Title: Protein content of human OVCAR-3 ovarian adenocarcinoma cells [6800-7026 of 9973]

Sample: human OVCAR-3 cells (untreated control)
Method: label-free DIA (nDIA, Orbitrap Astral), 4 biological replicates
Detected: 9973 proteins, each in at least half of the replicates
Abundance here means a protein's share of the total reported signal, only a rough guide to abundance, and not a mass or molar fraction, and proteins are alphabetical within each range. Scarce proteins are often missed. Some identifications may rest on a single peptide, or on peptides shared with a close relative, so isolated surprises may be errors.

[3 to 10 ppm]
4-aminobutyrate aminotransferase, mitochondrial (ABAT); Monoacylglycerol lipase ABHD6 (ABHD6); Acyl-CoA dehydrogenase family member 10 (ACAD10); Adrenocortical dysplasia protein homolog (ACD); Aldo-keto reductase family 1 member C3 (AKR1C3); ALK tyrosine kinase receptor (ALK); Ankyrin repeat domain-containing protein 26 (ANKRD26); Ankyrin repeat domain-containing protein 54 (ANKRD54); AP-1 complex subunit sigma-3 (AP1S3); Amyloid beta precursor protein binding family B member 2 (APBB2); Arginase-2, mitochondrial (ARG2); Armadillo repeat-containing protein 5 (ARMC5).
Aryl hydrocarbon receptor nuclear translocator (ARNT); Arylsulfatase A (ARSA); Arylsulfatase B (ARSB); Arylsulfatase J (ARSJ); Alpha-tubulin N-acetyltransferase 1 (ATAT1); Cysteine protease ATG4C (ATG4C); Attractin (ATRN); Beta-1,4-glucuronyltransferase 1 (B4GAT1); Bridge-like lipid transfer protein family member 1 (BLTP1); BCL2/adenovirus E1B 19 kDa protein-interacting protein 2 (BNIP2); BCL2/adenovirus E1B 19 kDa protein-interacting protein 3 (BNIP3); Breast cancer type 2 susceptibility protein (BRCA2).
BTB/POZ domain-containing protein 2 (BTBD2); Protein BTG3 (BTG3); Uncharacterized protein C15orf39 (C15orf39); UPF0711 protein C18orf21 (C18orf21); Uncharacterized protein C2orf15 (C2orf15); UPF0415 protein C7orf25 (C7orf25); Calcineurin-binding protein cabin-1 (CABIN1); Calcium/calmodulin-dependent protein kinase type II subunit beta (CAMK2B); M-phase inducer phosphatase 2 (CDC25B); Centromere protein U (CENPU); Centrosomal protein of 85 kDa (CEP85); Choline/ethanolamine kinase (CHKB).
Charged multivesicular body protein 4c (CHMP4C); Corepressor interacting with RBPJ 1 (CIR1); Chemokine-like factor (CKLF); Cyclin-dependent kinases regulatory subunit 2 (CKS2); Dual specificity protein kinase CLK3 (CLK3); Carboxymethylenebutenolidase homolog (CMBL); Centriolin (CNTRL); Protein disulfide isomerase CRELD2 (CRELD2); CREB-regulated transcription coactivator 3 (CRTC3); Pre-mRNA-splicing factor CWC25 homolog (CWC25); C-X-C motif chemokine 16 (CXCL16); Cytochrome P450 2S1 (CYP2S1).
DENN domain-containing protein 4B (DENND4B); DENN domain-containing protein 5B (DENND5B); DEP domain-containing mTOR-interacting protein (DEPTOR); Deoxyguanosine kinase, mitochondrial (DGUOK); Dehydrogenase/reductase SDR family member 13 (DHRS13); Doublesex- and mab-3-related transcription factor 1 (DMRT1); Dynein axonemal heavy chain 7 (DNAH7); Dedicator of cytokinesis protein 10 (DOCK10); Ribonuclease 3 (DROSHA); Denticleless protein homolog (DTL); Dysbindin (DTNBP1); E2F-associated phosphoprotein (EAPP).
Homeobox protein EMX2 (EMX2); Endosome-associated-trafficking regulator 1 (ENTR1); Ephrin type-B receptor 3 (EPHB3); Epsin-3 (EPN3); DNA excision repair protein ERCC-5 (ERCC5); Transcription factor ETV6 (ETV6); Protein phosphatase EYA4 (EYA4); Protein FAM210B, mitochondrial (FAM210B); Protein FAM234A (FAM234A); FERM, ARHGEF and pleckstrin domain-containing protein 2 (FARP2); F-box only protein 2 (FBXO2); F-box only protein 28 (FBXO28).
F-box only protein 9 (FBXO9); FHF complex subunit HOOK-interacting protein 1A (FHIP1A); Polyphosphoinositide phosphatase (FIG4); FK506-binding protein-like (FKBPL); GRB2-associated-binding protein 1 (GAB1); Endothelial transcription factor GATA-2 (GATA2); Lysophospholipase D GDPD1 (GDPD1); Glucocorticoid-induced transcript 1 protein (GLCCI1); Glucocorticoid modulatory element-binding protein 1 (GMEB1); G patch domain-containing protein 2 (GPATCH2); G2 and S phase-expressed protein 1 (GTSE1); Factor VII-activating protease (HABP2).
HAUS augmin-like complex subunit 1 (HAUS1); Polyamine deacetylase HDAC10 (HDAC10); Hepatoma-derived growth factor-related protein 3 (HDGFL3); HEAT repeat-containing protein 5A (HEATR5A); Transcription factor HIVEP2 (HIVEP2); Holliday junction recognition protein (HJURP); Homer protein homolog 2 (HOMER2); Inhibitor of Bruton tyrosine kinase (IBTK); Interferon gamma receptor 1 (IFNGR1); Intraflagellar transport protein 88 homolog (IFT88); Inositol polyphosphate 1-phosphatase (INPP1); Inositol polyphosphate 4-phosphatase type II (INPP4B).
Integrin alpha-5 (ITGA5); KAT8 regulatory NSL complex subunit 1 (KANSL1); Katanin p80 WD40 repeat-containing subunit B1 (KATNB1); BTB/POZ domain-containing adapter for CUL3-mediated RhoA degradation protein 3 (KCTD10); BTB/POZ domain-containing protein KCTD21 (KCTD21); Keratinocyte differentiation factor 1 (KDF1); Kinesin-like protein KIF18B (KIF18B); Kelch domain-containing protein 10 (KLHDC10); Keratin, type I cytoskeletal 23 (KRT23); Serine/threonine-protein kinase LATS2 (LATS2); Lipid droplet assembly factor 1 (LDAF1); Leucine-rich repeat and calponin homology domain-containing protein 2 (LRCH2).
Leucine-rich repeats and immunoglobulin-like domains protein 1 (LRIG1); LysM and putative peptidoglycan-binding domain-containing protein 1 (LYSMD1); Leucine-zipper-like transcriptional regulator 1 (LZTR1); Membrane-associated guanylate kinase, WW and PDZ domain-containing protein 3 (MAGI3); Mitochondrial assembly of ribosomal large subunit protein 1 (MALSU1); Mitogen-activated protein kinase kinase kinase 6 (MAP3K6); Mitogen-activated protein kinase 7 (MAPK7); Mitogen-activated protein kinase-binding protein 1 (MAPKBP1); MARVEL domain-containing protein 1 (MARVELD1); MARVEL domain-containing protein 2 (MARVELD2); Myocyte-specific enhancer factor 2D (MEF2D); Melanotransferrin (MELTF).
Protein N-lysine methyltransferase METTL21A (METTL21A); RNA-binding protein MEX3D (MEX3D); Malignant fibrous histiocytoma-amplified sequence 1 (MFHAS1); Protein MIS12 homolog (MIS12); MOB kinase activator 3B (MOB3B); Mitochondrial pyruvate carrier 1 (MPC1); Myogenesis-regulating glycosidase (MYORG); NADH dehydrogenase [ubiquinone] flavoprotein 3, mitochondrial (NDUFV3); Neuralized-like protein 4 (NEURL4); Nuclear factor of activated T-cells, cytoplasmic 4 (NFATC4); Ephexin-1 (NGEF); NF-kappa-B inhibitor-interacting Ras-like protein 1 (NKIRAS1).
Nucleoside diphosphate kinase 6 (NME6); Nicotinamide riboside kinase 1 (NMRK1); NOP protein chaperone 1 (NOPCHAP1); Neurogenic locus notch homolog protein 3 (NOTCH3); Nuclear receptor subfamily 4 group A member 3 (NR4A3); Histone-lysine N-methyltransferase, H3 lysine-36 specific (NSD1); Uridine diphosphate glucose pyrophosphatase NUDT22 (NUDT22); Nucleoside diphosphate-linked moiety X motif 6 (NUDT6); Protein mono-ADP-ribosyltransferase PARP10 (PARP10); Protein mono-ADP-ribosyltransferase PARP16 (PARP16); [Pyruvate dehydrogenase (acetyl-transferring)] kinase isozyme 2, mitochondrial (PDK2); PiggyBac transposable element-derived protein 3 (PGBD3).
Pyroglutamyl-peptidase 1 (PGPEP1); Phosphorylase b kinase regulatory subunit alpha, skeletal muscle isoform (PHKA1); Phytanoyl-CoA dioxygenase domain-containing protein 1 (PHYHD1); 1-phosphatidylinositol 4,5-bisphosphate phosphodiesterase eta-1 (PLCH1); Phospholipase D1 (PLD1); Plexin domain-containing protein 2 (PLXDC2); Pogo transposable element with KRAB domain (POGK); DNA-directed RNA polymerase III subunit RPC10 (POLR3K); Protein kinase C zeta type (PRKCZ); Protein arginine N-methyltransferase 2 (PRMT2); Pre-mRNA-processing factor 40 homolog B (PRPF40B); Proline-rich protein 11 (PRR11).
Protein PRR14L (PRR14L); Proline-serine-threonine phosphatase-interacting protein 2 (PSTPIP2); Tyrosine-protein phosphatase non-receptor type 13 (PTPN13); Pyridine nucleotide-disulfide oxidoreductase domain-containing protein 1 (PYROXD1); Ran guanine nucleotide release factor (RANGRF); Ras association domain-containing protein 8 (RASSF8); Transcription factor RelB (RELB); E3 ubiquitin-protein ligase RNF168 (RNF168); RNA-binding region-containing protein 3 (RNPC3); Roundabout homolog 1 (ROBO1); Putative ribosomal protein eS26-like (RPS26P11); Radical S-adenosyl methionine domain-containing protein 1, mitochondrial (RSAD1).
Lysine-specific demethylase 9 (RSBN1); Protein S100-A9 (S100A9); Protein Smaug homolog 1 (SAMD4A); Myotubularin-related protein 13 (SBF2); Protein SCAI (SCAI); Succinate dehydrogenase assembly factor 2, mitochondrial (SDHAF2); Protein adenylyltransferase SelO, mitochondrial (SELENOO); O-phosphoseryl-tRNA(Sec) selenium transferase (SEPSECS); Sphingosine-1-phosphate phosphatase 1 (SGPP1); Small glutamine-rich tetratricopeptide repeat-containing protein beta (SGTB); SHC-transforming protein 3 (SHC3); Single-minded homolog 1 (SIM1).
NAD-dependent protein deacylase sirtuin-6 (SIRT6); Homeobox protein SIX4 (SIX4); Solute carrier family 12 member 5 (SLC12A5); Solute carrier family 15 member 4 (SLC15A4); MFS-type transporter SLC18B1 (SLC18B1); Sodium-dependent phosphate transport protein 2B (SLC34A2); snRNA-activating protein complex subunit 4 (SNAPC4); Sorting nexin-14 (SNX14); Transcription factor SOX-2 (SOX2); Transcription factor Sp1 (SP1); StAR-related lipid transfer protein 13 (STARD13); CST complex subunit STN1 (STN1).
Serine/threonine/tyrosine-interacting protein (STYX); Synaptotagmin-like protein 1 (SYTL1); TGF-beta-activated kinase 1 and MAP3K7-binding protein 2 (TAB2); TAF5-like RNA polymerase II p300/CBP-associated factor-associated factor 65 kDa subunit 5L (TAF5L); TBC1 domain family member 9 (TBC1D9); V-type proton ATPase 116 kDa subunit a 3 (TCIRG1); Tudor domain-containing protein 7 (TDRD7); Tectonin beta-propeller repeat-containing protein 2 (TECPR2); Tubulin epsilon and delta complex protein 1 (TEDC1); Thymidine kinase 2, mitochondrial (TK2); TLE family member 5 (TLE5); Transmembrane protein 50A (TMEM50A).
Trafficking protein particle complex subunit 2 (TRAPPC2/TRAPPC2B); Tripartite motif-containing protein 46 (TRIM46); Tripartite motif-containing protein 59 (TRIM59); tRNA selenocysteine 1-associated protein 1 (TRNAU1AP); 18S rRNA aminocarboxypropyltransferase (TSR3); Tetratricopeptide repeat protein 7A (TTC7A); Ubiquitin-associated and SH3 domain-containing protein B (UBASH3B); Protein unc-119 homolog A (UNC119); Protein unc-13 homolog B (UNC13B); Uroplakin-1b (UPK1B); Ubiquitin carboxyl-terminal hydrolase 37 (USP37); Ubiquitin carboxyl-terminal hydrolase 43 (USP43).
Vesicle-associated membrane protein 4 (VAMP4); Serine/threonine-protein kinase VRK3 (VRK3); GATOR2 complex protein WDR24 (WDR24); WD repeat-containing protein 37 (WDR37); WD repeat domain phosphoinositide-interacting protein 2 (WIPI2); Transcriptional regulator Kaiso (ZBTB33); Palmitoyltransferase ZDHHC3 (ZDHHC3); Palmitoyltransferase ZDHHC6 (ZDHHC6); Zinc finger protein 143 (ZNF143); Zinc finger protein 532 (ZNF532); Zinc finger protein 800 (ZNF800).